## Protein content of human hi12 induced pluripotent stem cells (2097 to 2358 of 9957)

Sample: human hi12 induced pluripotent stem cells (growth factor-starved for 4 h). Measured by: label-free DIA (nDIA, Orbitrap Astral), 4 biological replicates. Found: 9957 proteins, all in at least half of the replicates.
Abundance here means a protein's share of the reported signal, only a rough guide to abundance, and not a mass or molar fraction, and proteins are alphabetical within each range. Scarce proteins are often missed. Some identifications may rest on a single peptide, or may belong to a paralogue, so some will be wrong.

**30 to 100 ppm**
AACS, Acetoacetyl-CoA synthetase [Q86V21]
AARSD1, Alanyl-tRNA editing protein Aarsd1 [Q9BTE6]
ABCF3, ATP-binding cassette sub-family F member 3 [Q9NUQ8]
ABRACL, Costars family protein ABRACL [Q9P1F3]
ACAD9, Complex I assembly factor ACAD9, mitochondrial [Q9H845]
ACO1, Cytoplasmic aconitate hydratase [P21399]
ACYP1, Acylphosphatase-1 [P07311]
ADD3, Gamma-adducin [Q9UEY8]
AFG3L2, Mitochondrial inner membrane m-AAA protease component AFG3L2 [Q9Y4W6]
AGL, Glycogen debranching enzyme [P35573]
AGRN, Agrin [O00468]
AIP, AH receptor-interacting protein [O00170]
AMPD2, AMP deaminase 2 [Q01433]
ANAPC7, Anaphase-promoting complex subunit 7 [Q9UJX3]
ANKRD17, Ankyrin repeat domain-containing protein 17 [O75179]
AP1M1, AP-1 complex subunit mu-1 [Q9BXS5]
APPL1, DCC-interacting protein 13-alpha [Q9UKG1]
ARHGEF2, Rho guanine nucleotide exchange factor 2 [Q92974]
ARID1A, AT-rich interactive domain-containing protein 1A [O14497]
ARL6IP5, PRA1 family protein 3 [O75915]
ARL8B, ADP-ribosylation factor-like protein 8B [Q9NVJ2]
ATP6AP1, V-type proton ATPase subunit S1 [Q15904]
ATP6V0A1, V-type proton ATPase 116 kDa subunit a 1 [Q93050]
ATP6V1C1, V-type proton ATPase subunit C 1 [P21283]
ATP6V1F, V-type proton ATPase subunit F [Q16864]
ATP6V1H, V-type proton ATPase subunit H [Q9UI12]
ATXN7L3B, Ataxin-7-like protein 3B [Q96GX2]
BAG3, BAG family molecular chaperone regulator 3 [O95817]
BCAM, Basal cell adhesion molecule [P50895]
BDH2, Dehydrogenase/reductase SDR family member 6 [Q9BUT1]
BPNT1, 3'(2'),5'-bisphosphate nucleotidase 1 [O95861]
BPNT2, Golgi-resident adenosine 3',5'-bisphosphate 3'-phosphatase [Q9NX62]
BRD4, Bromodomain-containing protein 4 [O60885]
CAP2, Adenylyl cyclase-associated protein 2 [P40123]
CASK, Peripheral plasma membrane protein CASK [O14936]
CDC27, Cell division cycle protein 27 homolog [P30260]
CDCA8, Borealin [Q53HL2]
CDK9, Cyclin-dependent kinase 9 [P50750]
CEP170, Centrosomal protein of 170 kDa [Q5SW79]
CHMP1A, Charged multivesicular body protein 1a [Q9HD42]
CHMP1B, Charged multivesicular body protein 1b [Q7LBR1]
CMAS, N-acylneuraminate cytidylyltransferase [Q8NFW8]
CNOT10, CCR4-NOT transcription complex subunit 10 [Q9H9A5]
COPS5, COP9 signalosome complex subunit 5 [Q92905]
COX6B1, Cytochrome c oxidase subunit 6B1 [P14854]
CPSF2, Cleavage and polyadenylation specificity factor subunit 2 [Q9P2I0]
CRIP1, Cysteine-rich protein 1 [P50238]
CTSA, Lysosomal protective protein [P10619]
CTSB, Cathepsin B [P07858]
DCAF13, DDB1- and CUL4-associated factor 13 [Q9NV06]
DCTN3, Dynactin subunit 3 [O75935]
DCTN4, Dynactin subunit 4 [Q9UJW0]
DCXR, L-xylulose reductase [Q7Z4W1]
DDI2, Protein DDI1 homolog 2 [Q5TDH0]
DDX10, Probable ATP-dependent RNA helicase DDX10 [Q13206]
DDX52, Probable ATP-dependent RNA helicase DDX52 [Q9Y2R4]
DHPS, Deoxyhypusine synthase [P49366]
DHX29, ATP-dependent RNA helicase DHX29 [Q7Z478]
DIMT1, Dimethyladenosine transferase [Q9UNQ2]
DNAJC11, DnaJ homolog subfamily C member 11 [Q9NVH1]
DNMT3A, DNA (cytosine-5)-methyltransferase 3A [Q9Y6K1]
DOHH, Deoxyhypusine hydroxylase [Q9BU89]
ECI2, Enoyl-CoA delta isomerase 2 [O75521]
EEF1A2, Elongation factor 1-alpha 2 [Q05639]
EIF2B2, Translation initiation factor eIF2B subunit beta [P49770]
ELP1, Elongator complex protein 1 [O95163]
EPS15L1, Epidermal growth factor receptor substrate 15-like 1 [Q9UBC2]
ERLIN1, Erlin-1 [O75477]
ETHE1, Persulfide dioxygenase ETHE1, mitochondrial [O95571]
EXOSC3, Exosome complex component RRP40 [Q9NQT5]
EXOSC4, Exosome complex component RRP41 [Q9NPD3]
FABP3, Fatty acid-binding protein, heart [P05413]
FAM50A, Protein FAM50A [Q14320]
FERMT1, Fermitin family homolog 1 [Q9BQL6]
FIS1, Mitochondrial fission 1 protein [Q9Y3D6]
FNBP1L, Formin-binding protein 1-like [Q5T0N5]
GADD45GIP1, Large ribosomal subunit protein mL64 [Q8TAE8]
GALM, Galactose mutarotase [Q96C23]
GATAD2A, Transcriptional repressor p66-alpha [Q86YP4]
GCA, Grancalcin [P28676]
GFUS, GDP-L-fucose synthase [Q13630]
GIPC1, PDZ domain-containing protein GIPC1 [O14908]
GLYR1, Cytokine-like nuclear factor N-PAC [Q49A26]
GMPPB, Mannose-1-phosphate guanylyltransferase catalytic subunit beta [Q9Y5P6]
HBS1L, HBS1-like protein [Q9Y450]
HDHD5, Haloacid dehalogenase-like hydrolase domain-containing 5 [Q9BXW7]
HEBP1, Heme-binding protein 1 [Q9NRV9]
HEBP2, Heme-binding protein 2 [Q9Y5Z4]
HECTD1, E3 ubiquitin-protein ligase HECTD1 [Q9ULT8]
HIGD1A, HIG1 domain family member 1A, mitochondrial [Q9Y241]
HMGA2, High mobility group protein HMGI-C [P52926]
HMMR, Hyaluronan mediated motility receptor [O75330]
HPDL, 4-hydroxyphenylpyruvate dioxygenase-like protein [Q96IR7]
HSBP1, Heat shock factor-binding protein 1 [O75506]
HSPBP1, Hsp70-binding protein 1 [Q9NZL4]
IGBP1, Immunoglobulin-binding protein 1 [P78318]
IKBIP, Inhibitor of nuclear factor kappa-B kinase-interacting protein [Q70UQ0]
ILK, Scaffold protein ILK [Q13418]
ILKAP, Integrin-linked kinase-associated serine/threonine phosphatase 2C [Q9H0C8]
ILVBL, 2-hydroxyacyl-CoA lyase 2 [A1L0T0]
IMP4, U3 small nucleolar ribonucleoprotein protein IMP4 [Q96G21]
INS-IGF2/INS, Insulin, isoform 2 [F8WCM5]
IQGAP2, Ras GTPase-activating-like protein IQGAP2 [Q13576]
ITGA2, Integrin alpha-2 [P17301]
ITGA3, Integrin alpha-3 [P26006]
ITGA6, Integrin alpha-6 [P23229]
KIFC1, Kinesin-like protein KIFC1 [Q9BW19]
KLC4, Kinesin light chain 4 [Q9NSK0]
KNOP1, Lysine-rich nucleolar protein 1 [Q1ED39]
KPNA6, Importin subunit alpha-7 [O60684]
KRTCAP2, Dolichyl-diphosphooligosaccharide--protein glycosyltransferase subunit KCP2 [Q8N6L1]
KYAT3, Kynurenine--oxoglutarate transaminase 3 [Q6YP21]
LAMA5, Laminin subunit alpha-5 [O15230]
LAMC1, Laminin subunit gamma-1 [P11047]
LAMTOR3, Ragulator complex protein LAMTOR3 [Q9UHA4]
LARP4B, La-related protein 4B [Q92615]
LARS2, Leucine--tRNA ligase, mitochondrial [Q15031]
LIG3, DNA ligase 3 [P49916]
LIN7A, Protein lin-7 homolog A [O14910]
LMCD1, LIM and cysteine-rich domains protein 1 [Q9NZU5]
LRP1, Prolow-density lipoprotein receptor-related protein 1 [Q07954]
LRRC57, Leucine-rich repeat-containing protein 57 [Q8N9N7]
LSM1, U6 snRNA-associated Sm-like protein LSm1 [O15116]
LSM14B, Protein LSM14 homolog B [Q9BX40]
LUZP1, Leucine zipper protein 1 [Q86V48]
LXN, Latexin [Q9BS40]
MAN2A1, Alpha-mannosidase 2 [Q16706]
MAP1S, Microtubule-associated protein 1S [Q66K74]
MAPKAPK3, MAP kinase-activated protein kinase 3 [Q16644]
MAPRE2, Microtubule-associated protein RP/EB family member 2 [Q15555]
MCMBP, Mini-chromosome maintenance complex-binding protein [Q9BTE3]
ME1, NADP-dependent malic enzyme [P48163]
MEAF6, Chromatin modification-related protein MEAF6 [Q9HAF1]
MED15, Mediator of RNA polymerase II transcription subunit 15 [Q96RN5]
METTL3, N(6)-adenosine-methyltransferase catalytic subunit METTL3 [Q86U44]
MFGE8, Lactadherin [Q08431]
MRPL2, Large ribosomal subunit protein uL2m [Q5T653]
MRPL4, Large ribosomal subunit protein uL4m [Q9BYD3]
MRPL46, Large ribosomal subunit protein mL46 [Q9H2W6]
MRPL57, Large ribosomal subunit protein mL63 [Q9BQC6]
MRPS17, Small ribosomal subunit protein uS17m [Q9Y2R5]
MRPS31, Small ribosomal subunit protein mS31 [Q92665]
MRPS35, Small ribosomal subunit protein mS35 [P82673]
MSMO1, Methylsterol monooxygenase 1 [Q15800]
MTDH, Protein LYRIC [Q86UE4]
MVD, Diphosphomevalonate decarboxylase [P53602]
NAPG, Gamma-soluble NSF attachment protein [Q99747]
NAT14, Probable N-acetyltransferase 14 [Q8WUY8]
NDUFAF7, Protein arginine methyltransferase NDUFAF7, mitochondrial [Q7L592]
NDUFB1, NADH dehydrogenase [ubiquinone] 1 beta subcomplex subunit 1 [O75438]
NDUFB5, NADH dehydrogenase [ubiquinone] 1 beta subcomplex subunit 5, mitochondrial [O43674]
NDUFV1, NADH dehydrogenase [ubiquinone] flavoprotein 1, mitochondrial [P49821]
NEDD4L, E3 ubiquitin-protein ligase NEDD4-like [Q96PU5]
NMT2, Glycylpeptide N-tetradecanoyltransferase 2 [O60551]
NOP16, Nucleolar protein 16 [Q9Y3C1]
NSUN5, 28S rRNA (cytosine-C(5))-methyltransferase [Q96P11]
NT5DC1, 5'-nucleotidase domain-containing protein 1 [Q5TFE4]
NTMT1, N-terminal Xaa-Pro-Lys N-methyltransferase 1 [Q9BV86]
NUP160, Nuclear pore complex protein Nup160 [Q12769]
NUP188, Nucleoporin NUP188 [Q5SRE5]
NUP37, Nucleoporin Nup37 [Q8NFH4]
NUP54, Nucleoporin p54 [Q7Z3B4]
NUP85, Nuclear pore complex protein Nup85 [Q9BW27]
OTUD6B, Deubiquitinase OTUD6B [Q8N6M0]
PALLD, Palladin [Q8WX93]
PCYOX1, Prenylcysteine oxidase 1 [Q9UHG3]
PDS5B, Sister chromatid cohesion protein PDS5 homolog B [Q9NTI5]
PFN3, Profilin-3 [P60673]
PHF5A, PHD finger-like domain-containing protein 5A [Q7RTV0]
PIH1D1, PIH1 domain-containing protein 1 [Q9NWS0]
PIK3C2A, Phosphatidylinositol 4-phosphate 3-kinase C2 domain-containing subunit alpha [O00443]
PKP2, Plakophilin-2 [Q99959]
PLCG1, 1-phosphatidylinositol 4,5-bisphosphate phosphodiesterase gamma-1 [P19174]
PLOD1, Procollagen-lysine,2-oxoglutarate 5-dioxygenase 1 [Q02809]
PLPBP, Pyridoxal phosphate homeostasis protein [O94903]
PNO1, RNA-binding protein PNO1 [Q9NRX1]
POLR1G, DNA-directed RNA polymerase I subunit RPA34 [O15446]
POLR2A, DNA-directed RNA polymerase II subunit RPB1 [P24928]
POLR2G, DNA-directed RNA polymerase II subunit RPB7 [P62487]
PPIF, Peptidyl-prolyl cis-trans isomerase F, mitochondrial [P30405]
PPP1R11, E3 ubiquitin-protein ligase PPP1R11 [O60927]
PPP2R5D, Serine/threonine-protein phosphatase 2A 56 kDa regulatory subunit delta isoform [Q14738]
PRKAA1, 5'-AMP-activated protein kinase catalytic subunit alpha-1 [Q13131]
PRPSAP2, Phosphoribosyl pyrophosphate synthase-associated protein 2 [O60256]
PSAP, Prosaposin [P07602]
PTCD3, Small ribosomal subunit protein mS39 [Q96EY7]
PTPN11, Tyrosine-protein phosphatase non-receptor type 11 [Q06124]
PTPN12, Tyrosine-protein phosphatase non-receptor type 12 [Q05209]
QNG1, Queuosine 5'-phosphate N-glycosylase/hydrolase [Q5T6V5]
QTRT1, Queuine tRNA-ribosyltransferase catalytic subunit 1 [Q9BXR0]
RAB21, Ras-related protein Rab-21 [Q9UL25]
RAB5B, Ras-related protein Rab-5B [P61020]
RABGGTA, Geranylgeranyl transferase type-2 subunit alpha [Q92696]
RAE1, mRNA export factor RAE1 [P78406]
RBM15, RNA-binding protein 15 [Q96T37]
RBM28, RNA-binding protein 28 [Q9NW13]
RBPJ, Recombining binding protein suppressor of hairless [Q06330]
RIC8A, Chaperone Ric-8A [Q9NPQ8]
RIF1, Telomere-associated protein RIF1 [Q5UIP0]
RMDN1, Regulator of microtubule dynamics protein 1 [Q96DB5]
RNF40, E3 ubiquitin-protein ligase BRE1B [O75150]
RPAP3, RNA polymerase II-associated protein 3 [Q9H6T3]
SAP30BP, SAP30-binding protein [Q9UHR5]
SBNO1, Protein strawberry notch homolog 1 [A3KN83]
SBNO2, Protein strawberry notch homolog 2 [Q9Y2G9]
SCAMP3, Secretory carrier-associated membrane protein 3 [O14828]
SCRIB, Protein scribble homolog [Q14160]
SEC23B, Protein transport protein Sec23B [Q15437]
SELENBP1, Methanethiol oxidase [Q13228]
SF3B5, Splicing factor 3B subunit 5 [Q9BWJ5]
SH3GL1, Endophilin-A2 [Q99961]
SH3GLB1, Endophilin-B1 [Q9Y371]
SHTN1, Shootin-1 [A0MZ66]
SKIC8, Superkiller complex protein 8 [Q9GZS3]
SLC30A1, Proton-coupled zinc antiporter SLC30A1 [Q9Y6M5]
SLC7A1, High affinity cationic amino acid transporter 1 [P30825]
SLK, STE20-like serine/threonine-protein kinase [Q9H2G2]
SMARCA1, SWI/SNF-related matrix-associated actin-dependent regulator of chromatin subfamily A member 1 [P28370]
SMARCB1, SWI/SNF-related matrix-associated actin-dependent regulator of chromatin subfamily B member 1 [Q12824]
SNF8, Vacuolar-sorting protein SNF8 [Q96H20]
SNX27, Sorting nexin-27 [Q96L92]
SNX6, Sorting nexin-6 [Q9UNH7]
SORBS3, Vinexin [O60504]
SPAG7, Sperm-associated antigen 7 [O75391]
SPC24, Kinetochore protein Spc24 [Q8NBT2]
STAT3, Signal transducer and activator of transcription 3 [P40763]
STX19, Syntaxin-19 [Q8N4C7]
SUPT4H1, Transcription elongation factor SPT4 [P63272]
THOC6, THO complex subunit 6 [Q86W42]
THOP1, Thimet oligopeptidase [P52888]
THUMPD1, THUMP domain-containing protein 1 [Q9NXG2]
TLE1, Transducin-like enhancer protein 1 [Q04724]
TMEM214, Transmembrane protein 214 [Q6NUQ4]
TMTC3, Protein O-mannosyl-transferase TMTC3 [Q6ZXV5]
TMX3, Protein disulfide-isomerase TMX3 [Q96JJ7]
TP53BP1, TP53-binding protein 1 [Q12888]
TRAPPC3, Trafficking protein particle complex subunit 3 [O43617]
TRIP10, Cdc42-interacting protein 4 [Q15642]
TRMT5, tRNA (guanine(37)-N(1))-methyltransferase [Q32P41]
TSNAX, Translin-associated protein X [Q99598]
TTC4, Tetratricopeptide repeat protein 4 [O95801]
TYMS, Thymidylate synthase [P04818]
UBB/UBC, Polyubiquitin-B [P0CG47]
UBE2C, Ubiquitin-conjugating enzyme E2 C [O00762]
UBE2R2, Ubiquitin-conjugating enzyme E2 R2 [Q712K3]
UCHL5, Ubiquitin carboxyl-terminal hydrolase isozyme L5 [Q9Y5K5]
UROD, Uroporphyrinogen decarboxylase [P06132]
USP11, Ubiquitin carboxyl-terminal hydrolase 11 [P51784]
UTP18, U3 small nucleolar RNA-associated protein 18 homolog [Q9Y5J1]
UTP20, Small subunit processome component 20 homolog [O75691]
VAMP3, Vesicle-associated membrane protein 3 [Q15836]
WDHD1, WD repeat and HMG-box DNA-binding protein 1 [O75717]
WDR3, WD repeat-containing protein 3 [Q9UNX4]
WDR36, WD repeat-containing protein 36 [Q8NI36]
WDR74, WD repeat-containing protein 74 [Q6RFH5]
WDR75, WD repeat-containing protein 75 [Q8IWA0]
WDR82, WD repeat-containing protein 82 [Q6UXN9]
WIPF2, WAS/WASL-interacting protein family member 2 [Q8TF74]
YAP1, Transcriptional coactivator YAP1 [P46937]
YLPM1, YLP motif-containing protein 1 [P49750]
ZMPSTE24, CAAX prenyl protease 1 homolog [O75844]
ZW10, Centromere/kinetochore protein zw10 homolog [O43264]